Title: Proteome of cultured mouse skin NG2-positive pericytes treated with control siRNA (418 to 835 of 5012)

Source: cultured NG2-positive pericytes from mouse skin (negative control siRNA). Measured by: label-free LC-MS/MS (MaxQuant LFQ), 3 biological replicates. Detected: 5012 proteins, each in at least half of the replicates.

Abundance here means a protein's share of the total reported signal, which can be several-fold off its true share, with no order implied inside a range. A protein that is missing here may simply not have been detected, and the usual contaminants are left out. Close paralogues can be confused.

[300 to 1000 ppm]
symbol	protein
Acaa1a	3-ketoacyl-CoA thiolase A, peroxisomal
Acot7	Cytosolic acyl coenzyme A thioester hydrolase
Ahcy	Adenosylhomocysteinase
Ak1	Adenylate kinase isoenzyme 1
Akr1b1	Aldo-keto reductase family 1 member B1
Aldh18a1	Delta-1-pyrroline-5-carboxylate synthase
Ampd3	AMP deaminase 3
Ap2m1	AP-2 complex subunit mu
Asph	Aspartyl/asparaginyl beta-hydroxylase
Atox1	Copper transport protein ATOX1
Atp6v1b2	V-type proton ATPase subunit B, brain isoform
Basp1	Brain acid soluble protein 1
Bgn	Biglycan
Cad	Multifunctional protein CAD
Cars1	Cysteine--tRNA ligase, cytoplasmic
Cd81	CD81 antigen
Cdc42	Cell division control protein 42 homolog
Cmpk1	UMP-CMP kinase
Colgalt1	Procollagen galactosyltransferase 1
Coro1c	Coronin-1C
Cox4i1	Cytochrome c oxidase subunit 4 isoform 1, mitochondrial
Ctnnb1	Catenin beta-1
Ctps1	CTP synthase 1
Cttn	Src substrate cortactin
Dars1	Aspartate--tRNA ligase, cytoplasmic
Dctn1	Dynactin subunit 1
Dctn2	Dynactin subunit 2
Ddb1	DNA damage-binding protein 1
Ddx1	ATP-dependent RNA helicase DDX1
Ddx39b	Spliceosome RNA helicase Ddx39b
Dhx9	ATP-dependent RNA helicase A
Dld	Dihydrolipoyl dehydrogenase, mitochondrial
Dnajb11	DnaJ homolog subfamily B member 11
Dnpep	Aspartyl aminopeptidase
Eif3c	Eukaryotic translation initiation factor 3 subunit C
Eif3i	Eukaryotic translation initiation factor 3 subunit I
Eif3l	Eukaryotic translation initiation factor 3 subunit L
Eif3m	Eukaryotic translation initiation factor 3 subunit M
Eif5b	Eukaryotic translation initiation factor 5B
Ezr	Ezrin
Fam162a	Protein FAM162A
Fbln2	Fibulin-2
Fhl2	Four and a half LIM domains protein 2
Flii	Protein flightless-1 homolog
Fmo2	Dimethylaniline monooxygenase [N-oxide-forming] 2
Ftl1	Ferritin light chain 1
G3bp1	Ras GTPase-activating protein-binding protein 1
Gart	Trifunctional purine biosynthetic protein adenosine-3
Gbp2	Guanylate-binding protein 2
Gda	Guanine deaminase
Gfpt2	Glutamine--fructose-6-phosphate aminotransferase [isomerizing] 2
Glg1	Golgi apparatus protein 1
Gnptab	N-acetylglucosamine-1-phosphotransferase subunits alpha/beta
Gns	N-acetylglucosamine-6-sulfatase
Got1	Aspartate aminotransferase, cytoplasmic
Grn	Progranulin
Gspt1	Eukaryotic peptide chain release factor GTP-binding subunit ERF3A
Hdgf	Hepatoma-derived growth factor
Hnrnpd	Heterogeneous nuclear ribonucleoprotein D0
Hnrnpf	Heterogeneous nuclear ribonucleoprotein F
Hnrnpm	Heterogeneous nuclear ribonucleoprotein M
Hprt1	Hypoxanthine-guanine phosphoribosyltransferase
Hsd17b12	Very-long-chain 3-oxoacyl-CoA reductase
Hspg2	Basement membrane-specific heparan sulfate proteoglycan core protein
Ifi204	Interferon-activable protein 204
Ifitm3	Interferon-induced transmembrane protein 3
Immt	MICOS complex subunit Mic60
Impdh2	Inosine-5'-monophosphate dehydrogenase 2
Itgav	Integrin alpha-V
Kars1	Lysine--tRNA ligase
Ktn1	Kinectin
Lgals3	Galectin-3
Lima1	LIM domain and actin-binding protein 1
Lman2	Vesicular integral-membrane protein VIP36
Lmnb1	Lamin-B1
Map1b	Microtubule-associated protein 1B
Map2k1	Dual specificity mitogen-activated protein kinase kinase 1
Mapk1	Mitogen-activated protein kinase 1
Mapre1	Microtubule-associated protein RP/EB family member 1
Mars1	Methionine--tRNA ligase, cytoplasmic
Mybbp1a	Myb-binding protein 1A
Nans	N-acetylneuraminate-9-phosphate synthase
Napa	Alpha-soluble NSF attachment protein
Niban1	Protein Niban 1
Nucb1	Nucleobindin-1
Nutf2	Nuclear transport factor 2
Pakap	PALM2-AKAP2 fusion protein
Pcbp1	Poly(rC)-binding protein 1
Pck2	Phosphoenolpyruvate carboxykinase [GTP], mitochondrial
Pea15	Astrocytic phosphoprotein PEA-15
Ppfibp1	Liprin-beta-1
Ppic	Peptidyl-prolyl cis-trans isomerase C
Ppp2cb	Serine/threonine-protein phosphatase 2A catalytic subunit beta isoform
Psma2	Proteasome subunit alpha type-2
Psma6	Proteasome subunit alpha type-6
Psma7	Proteasome subunit alpha type-7
Psmb2	Proteasome subunit beta type-2
Psmb4	Proteasome subunit beta type-4
Psmc2	26S proteasome regulatory subunit 7
Psmc5	26S proteasome regulatory subunit 8
Psmd3	26S proteasome non-ATPase regulatory subunit 3
Psmd6	26S proteasome non-ATPase regulatory subunit 6
Psmd7	26S proteasome non-ATPase regulatory subunit 7
Psme1	Proteasome activator complex subunit 1
Psme2	Proteasome activator complex subunit 2
Ptges3	Prostaglandin E synthase 3
Qars1	Glutamine--tRNA ligase
Rab14	Ras-related protein Rab-14
Rbm3	RNA-binding protein 3
Rpl11	Large ribosomal subunit protein uL5
Rpl22	Large ribosomal subunit protein eL22
Rpl23	Large ribosomal subunit protein uL14
Rpl27	Large ribosomal subunit protein eL27
Rpl9	Large ribosomal subunit protein uL6
Rps16	Small ribosomal subunit protein uS9
Rps25	Small ribosomal subunit protein eS25
Rps6	Small ribosomal subunit protein eS6
Rtcb	RNA-splicing ligase RtcB homolog
Samd9l	Sterile alpha motif domain-containing protein 9-like
Sars1	Serine--tRNA ligase, cytoplasmic
Scarb2	Lysosome membrane protein 2
Sdha	Succinate dehydrogenase [ubiquinone] flavoprotein subunit, mitochondrial
Sec13	Protein SEC13 homolog
Sec22b	Vesicle-trafficking protein SEC22b
Sh3bgrl3	SH3 domain-binding glutamic acid-rich-like protein 3
Shmt2	Serine hydroxymethyltransferase, mitochondrial
Slc25a4	ADP/ATP translocase 1
Snx9	Sorting nexin-9
Srm	Spermidine synthase
Ssb	Lupus La protein homolog
St13	Hsc70-interacting protein
Stat3	Signal transducer and activator of transcription 3
Strap	Serine-threonine kinase receptor-associated protein
Tars1	Threonine--tRNA ligase 1, cytoplasmic
Tmed9	Transmembrane emp24 domain-containing protein 9
Tor1aip1	Torsin-1A-interacting protein 1
Tufm	Elongation factor Tu, mitochondrial
Txnl1	Thioredoxin-like protein 1
Txnrd1	Thioredoxin reductase 1, cytoplasmic
Ube2n	Ubiquitin-conjugating enzyme E2 N
Ubr4	E3 ubiquitin-protein ligase UBR4
Ugp2	UTP--glucose-1-phosphate uridylyltransferase
Ugt1a7	UDP-glucuronosyltransferase 1A7
Upf1	Regulator of nonsense transcripts 1
Usp5	Ubiquitin carboxyl-terminal hydrolase 5
Vapa	Vesicle-associated membrane protein-associated protein A
Vwa5a	von Willebrand factor A domain-containing protein 5A
Xdh	Xanthine dehydrogenase/oxidase
Ybx1	Y-box-binding protein 1
Ywhah	14-3-3 protein eta

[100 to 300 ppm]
gene_name	protein
Abce1	ATP-binding cassette sub-family E member 1
Acat1	Acetyl-CoA acetyltransferase, mitochondrial
Acot9	Acyl-coenzyme A thioesterase 9, mitochondrial
Adk	Adenosine kinase
Adprh	ADP-ribosylhydrolase ARH1
Aga	N(4)-(beta-N-acetylglucosaminyl)-L-asparaginase
Ahsa1	Activator of 90 kDa heat shock protein ATPase homolog 1
Aimp1	Aminoacyl tRNA synthase complex-interacting multifunctional protein 1
Aimp2	Aminoacyl tRNA synthase complex-interacting multifunctional protein 2
Ak2	Adenylate kinase 2, mitochondrial
Ankfy1	Rabankyrin-5
Anxa4	Annexin A4
Anxa7	Annexin A7
Anxa8	Annexin A8
Arf4	ADP-ribosylation factor 4
Arfip1	Arfaptin-1
Arhgap1	Rho GTPase-activating protein 1
Arhgdib	Rho GDP-dissociation inhibitor 2
Arl8b	ADP-ribosylation factor-like protein 8B
Arpc3	Actin-related protein 2/3 complex subunit 3
Arpc4	Actin-related protein 2/3 complex subunit 4
Arpc5	Actin-related protein 2/3 complex subunit 5
Atl3	Atlastin-3
Atp5pf	ATP synthase peripheral stalk subunit F6, mitochondrial
Atxn10	Ataxin-10
Banf1	Barrier-to-autointegration factor
Bcap31	B-cell receptor-associated protein 31
Birc6	Dual E2 ubiquitin-conjugating enzyme/E3 ubiquitin-protein ligase BIRC6
Blvrb	Flavin reductase (NADPH)
Btf3	Transcription factor BTF3
Bzw1	eIF5-mimic protein 2
C1qbp	Complement component 1 Q subcomponent-binding protein, mitochondrial
Cacybp	Calcyclin-binding protein
Camk2d	Calcium/calmodulin-dependent protein kinase type II subunit delta
Capn1	Calpain-1 catalytic subunit
Caprin1	Caprin-1
Cast	Calpastatin
Cav1	Caveolin-1
Cdc37	Hsp90 co-chaperone Cdc37
Cfl2	Cofilin-2
Chmp4b	Charged multivesicular body protein 4b
Comt	Catechol O-methyltransferase
Cops2	COP9 signalosome complex subunit 2
Cops4	COP9 signalosome complex subunit 4
Cops6	COP9 signalosome complex subunit 6
Coro1b	Coronin-1B
Cpne1	Copine-1
Crip1	Cysteine-rich protein 1
Csde1	Cold shock domain-containing protein E1
Csnk2a1	Casein kinase II subunit alpha
Ctsa	Lysosomal protective protein
Cyb5b	Cytochrome b5 type B
Cyfip1	Cytoplasmic FMR1-interacting protein 1
Ddx6	Probable ATP-dependent RNA helicase DDX6
Dhx15	ATP-dependent RNA helicase DHX15
Dlat	Dihydrolipoyllysine-residue acetyltransferase component of pyruvate dehydrogenase complex, mitochondrial
Dlst	Dihydrolipoyllysine-residue succinyltransferase component of 2-oxoglutarate dehydrogenase complex, mitochondrial
Dnaja1	DnaJ homolog subfamily A member 1
Dnaja2	DnaJ homolog subfamily A member 2
Dpp3	Dipeptidyl peptidase 3
Dync1i2	Cytoplasmic dynein 1 intermediate chain 2
Dync1li1	Cytoplasmic dynein 1 light intermediate chain 1
Edc4	Enhancer of mRNA-decapping protein 4
Eea1	Early endosome antigen 1
Eftud2	116 kDa U5 small nuclear ribonucleoprotein component
Eif2s2	Eukaryotic translation initiation factor 2 subunit 2
Eif3d	Eukaryotic translation initiation factor 3 subunit D
Eif3e	Eukaryotic translation initiation factor 3 subunit E
Eif3f	Eukaryotic translation initiation factor 3 subunit F
Eif3g	Eukaryotic translation initiation factor 3 subunit G
Eif3h	Eukaryotic translation initiation factor 3 subunit H
Elob	Elongin-B
Eloc	Elongin-C
Ergic1	Endoplasmic reticulum-Golgi intermediate compartment protein 1
Etf1	Eukaryotic peptide chain release factor subunit 1
Etfa	Electron transfer flavoprotein subunit alpha, mitochondrial
Etfb	Electron transfer flavoprotein subunit beta
Fam114a1	Protein Noxp20
Farsa	Phenylalanine--tRNA ligase alpha subunit
Fbl	rRNA 2'-O-methyltransferase fibrillarin
Fh	Fumarate hydratase, mitochondrial
Fkbp5	Peptidyl-prolyl cis-trans isomerase FKBP5
Fus	RNA-binding protein FUS
G3bp2	Ras GTPase-activating protein-binding protein 2
Gaa	Lysosomal alpha-glucosidase
Gba1	Lysosomal acid glucosylceramidase
Gbp3	Guanylate-binding protein 3
Gcn1	Stalled ribosome sensor GCN1
Gdi1	Rab GDP dissociation inhibitor alpha
Gfpt1	Glutamine--fructose-6-phosphate aminotransferase [isomerizing] 1
Glipr2	Golgi-associated plant pathogenesis-related protein 1
Glo1	Lactoylglutathione lyase
Glod4	Glyoxalase domain-containing protein 4
Glrx3	Glutaredoxin-3
Gls	Glutaminase kidney isoform, mitochondrial
Gmfb	Glia maturation factor beta
Gmps	GMP synthase [glutamine-hydrolyzing]
Gnas	Guanine nucleotide-binding protein G(s) subunit alpha isoforms XLas
Gnb2	Guanine nucleotide-binding protein G(I)/G(S)/G(T) subunit beta-2
Gng12	Guanine nucleotide-binding protein G(I)/G(S)/G(O) subunit gamma-12
Gps1	COP9 signalosome complex subunit 1
Gys1	Glycogen [starch] synthase, muscle
H2-K1	H-2 class I histocompatibility antigen, K-B alpha chain
H3c2/H3-3a/H3c1/…	Histone H3.2
Hars1	Histidine--tRNA ligase, cytoplasmic
Hk2	Hexokinase-2
Hmga2	High mobility group protein HMGI-C
Hmgb1	High mobility group protein B1
Hnrnpc	Heterogeneous nuclear ribonucleoproteins C1/C2
Hspb7	Heat shock protein beta-7
Hsph1	Heat shock protein 105 kDa
Idh2	Isocitrate dehydrogenase [NADP], mitochondrial
Idh3a	Isocitrate dehydrogenase [NAD] subunit alpha, mitochondrial
Ifi211	Interferon-activable protein 211
Ifih1	Interferon-induced helicase C domain-containing protein 1
Ikbip	Inhibitor of nuclear factor kappa-B kinase-interacting protein
Inf2	Inverted formin-2
Irgm1	Immunity-related GTPase family M protein 1
Kank2	KN motif and ankyrin repeat domain-containing protein 2
Klc1	Kinesin light chain 1
Kpna4	Importin subunit alpha-3
Krt7	Keratin, type II cytoskeletal 7
Lamc1	Laminin subunit gamma-1
Lamp1	Lysosome-associated membrane glycoprotein 1
Lgals9	Galectin-9
Lrpap1	Alpha-2-macroglobulin receptor-associated protein
Lrpprc	Leucine-rich PPR motif-containing protein, mitochondrial
Lrrc8c	Volume-regulated anion channel subunit LRRC8C
Lta4h	Leukotriene A-4 hydrolase
Ly6c1/Ly6c2	Lymphocyte antigen 6C1
Macf1	Microtubule-actin cross-linking factor 1, isoforms 1/2/3/4
Macroh2a1	Core histone macro-H2A.1
Matr3	Matrin-3
Mdh1	Malate dehydrogenase, cytoplasmic
Me1	NADP-dependent malic enzyme
Memo1	Protein MEMO1
Mprip	Myosin phosphatase Rho-interacting protein
Mthfd1	C-1-tetrahydrofolate synthase, cytoplasmic
Naca	Nascent polypeptide-associated complex subunit alpha
Nampt	Nicotinamide phosphoribosyltransferase
Nckap1	Nck-associated protein 1
Ndufab1	Acyl carrier protein, mitochondrial
Nek7	Serine/threonine-protein kinase Nek7
Nomo1	BOS complex subunit NOMO1
Nop56	Nucleolar protein 56
Nsf	Vesicle-fusing ATPase
Nsfl1c	NSFL1 cofactor p47
Nucb2	Nucleobindin-2
Ola1	Obg-like ATPase 1
Oplah	5-oxoprolinase
Ostf1	Osteoclast-stimulating factor 1
Otub1	Ubiquitin thioesterase OTUB1
P3h1	Prolyl 3-hydroxylase 1
Pacsin2	Protein kinase C and casein kinase substrate in neurons protein 2
Pafah1b1	Platelet-activating factor acetylhydrolase IB subunit beta
Paics	Bifunctional phosphoribosylaminoimidazole carboxylase/phosphoribosylaminoimidazole succinocarboxamide synthetase
Pak2	Serine/threonine-protein kinase PAK 2
Park7	Parkinson disease protein 7 homolog
Parp3	Protein mono-ADP-ribosyltransferase PARP3
Parp9	Protein mono-ADP-ribosyltransferase PARP9
Parva	Alpha-parvin
Pcmt1	Protein-L-isoaspartate(D-aspartate) O-methyltransferase
Pcna	Proliferating cell nuclear antigen
Pdhb	Pyruvate dehydrogenase E1 component subunit beta, mitochondrial
Pdia5	Protein disulfide-isomerase A5
Pdlim7	PDZ and LIM domain protein 7
Pdxdc1	Pyridoxal-dependent decarboxylase domain-containing protein 1
Pgls	6-phosphogluconolactonase
Phb1	Prohibitin 1
Phb2	Prohibitin-2
Picalm	Phosphatidylinositol-binding clathrin assembly protein
Pitpna	Phosphatidylinositol transfer protein alpha isoform
Pitrm1	Presequence protease, mitochondrial
Pla2g15	Lysosomal phospholipase A and acyltransferase
Plbd2	Putative phospholipase B-like 2
Plxnb2	Plexin-B2
Polrmt	DNA-directed RNA polymerase, mitochondrial
Postn	Periostin
Prdx3	Thioredoxin-dependent peroxide reductase, mitochondrial
Prmt1	Protein arginine N-methyltransferase 1
Prpf8	Pre-mRNA-processing-splicing factor 8
Psmb3	Proteasome subunit beta type-3
Psmb7	Proteasome subunit beta type-7
Psmd12	26S proteasome non-ATPase regulatory subunit 12
Ptgs1	Prostaglandin G/H synthase 1
Ptpn11	Tyrosine-protein phosphatase non-receptor type 11
Pygb	Glycogen phosphorylase, brain form
Rab10	Ras-related protein Rab-10
Rab18	Ras-related protein Rab-18
Rab1b	Ras-related protein Rab-1B
Rab21	Ras-related protein Rab-21
Rab2a	Ras-related protein Rab-2A
Rab5c	Ras-related protein Rab-5C
Rab6a/Rab6b	Ras-related protein Rab-6A
Rai14	Ankycorbin
Ranbp1	Ran-specific GTPase-activating protein
Rap1a	Ras-related protein Rap-1A
Rbbp7	Histone-binding protein RBBP7
Rbp1	Retinol-binding protein 1
Rcn2	Reticulocalbin-2
Rdx	Radixin
Ripk3	Receptor-interacting serine/threonine-protein kinase 3
Rpl13	Large ribosomal subunit protein eL13
Rpl14	Large ribosomal subunit protein eL14
Rpl18	Large ribosomal subunit protein eL18
Rpl18a	Large ribosomal subunit protein eL20
Rpl19	Large ribosomal subunit protein eL19
Rpl21	Large ribosomal subunit protein eL21
Rpl24	Large ribosomal subunit protein eL24
Rpl26	Large ribosomal subunit protein uL24
Rpl27a	Large ribosomal subunit protein uL15
Rpl31	Large ribosomal subunit protein eL31
Rpl32	Large ribosomal subunit protein eL32
Rps15	Small ribosomal subunit protein uS19
Rps21	Small ribosomal subunit protein eS21
Rps23	Small ribosomal subunit protein uS12
Rps24	Small ribosomal subunit protein eS24
Rps27l	Small ribosomal subunit protein eS27-like
Rps28	Small ribosomal subunit protein eS28
Rps5	Small ribosomal subunit protein uS7
Rsu1	Ras suppressor protein 1
Ruvbl1	RuvB-like 1
S100a11	Protein S100-A11
Scfd1	Sec1 family domain-containing protein 1
Sec23ip	SEC23-interacting protein
Sec63	Translocation protein SEC63 homolog
Serbp1	SERPINE1 mRNA-binding protein 1
Set	Protein SET
Sfpq	Splicing factor, proline- and glutamine-rich
Sh3bgrl	Adapter Sh3bgrl
Sh3kbp1	SH3 domain-containing kinase-binding protein 1
Slc25a24	Mitochondrial adenyl nucleotide antiporter SLC25A24
Snrnp200	U5 small nuclear ribonucleoprotein 200 kDa helicase
Snx2	Sorting nexin-2
Snx4	Sorting nexin-4
Snx5	Sorting nexin-5
Snx6	Sorting nexin-6
Ssr4	Translocon-associated protein subunit delta
Tardbp	TAR DNA-binding protein 43
Tbca	Tubulin-specific chaperone A
Thy1	Thy-1 membrane glycoprotein
Tm9sf3	Transmembrane 9 superfamily member 3
Tmed2	Transmembrane emp24 domain-containing protein 2
Tmsb10	Thymosin beta-10
Tmsb4x	Thymosin beta-4
Tnks1bp1	182 kDa tankyrase-1-binding protein
Tnpo1	Transportin-1
Tpd52l2	Tumor protein D54
Tpr	Nucleoprotein TPR
Trim28	Transcription intermediary factor 1-beta
Tsn	Translin
Ttll12	Tubulin--tyrosine ligase-like protein 12
Tubb3	Tubulin beta-3 chain
Twf1	Twinfilin-1
Txndc12	Thioredoxin domain-containing protein 12
U2af2	Splicing factor U2AF 65 kDa subunit
Ube2i	SUMO-conjugating enzyme UBC9
Ube2q1	Ubiquitin-conjugating enzyme E2 Q1
Ubqln1	Ubiquilin-1
Uqcrc1	Cytochrome b-c1 complex subunit 1, mitochondrial
Usp14	Ubiquitin carboxyl-terminal hydrolase 14
Usp9x	Ubiquitin carboxyl-terminal hydrolase 9X
Vapb	Vesicle-associated membrane protein-associated protein B
Vdac3	Non-selective voltage-gated ion channel VDAC3
Vps29	Vacuolar protein sorting-associated protein 29
Xpnpep1	Xaa-Pro aminopeptidase 1
Xpo1	Exportin-1
Yars1	Tyrosine--tRNA ligase, cytoplasmic